Equus caballus LMNB1 – Lamin B1

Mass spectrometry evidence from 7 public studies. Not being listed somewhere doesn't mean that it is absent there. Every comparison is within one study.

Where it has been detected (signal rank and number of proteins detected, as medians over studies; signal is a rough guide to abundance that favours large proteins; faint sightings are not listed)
- dental pulp  rank 170 of 880 (1 study)
- myofibroblasts  rank 410 of 3200 (1 study)
- superficial digital flexor tendon  rank 1000 of 4600 (1 study)
- common digital extensor tendon  rank 1000 of 3800 (1 study)
- deep digital flexor tendon  rank 1200 of 3900 (1 study)
- endometrium  rank 950 of 2000 (1 study)
- right atrium  rank 1800 of 3900 (2 studies, 1600 to 1900)
- right ventricle  rank 2000 of 4600 (1 study)
- left atrium  rank 1800 of 3800 (2 studies, 1700 to 1900)
- left ventricle  rank 2500 of 4500 (1 study)

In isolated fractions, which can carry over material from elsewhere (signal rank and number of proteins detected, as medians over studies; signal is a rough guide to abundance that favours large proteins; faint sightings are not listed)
- superficial digital flexor tendon, interfascicular matrix  rank 86 of 370 (1 study)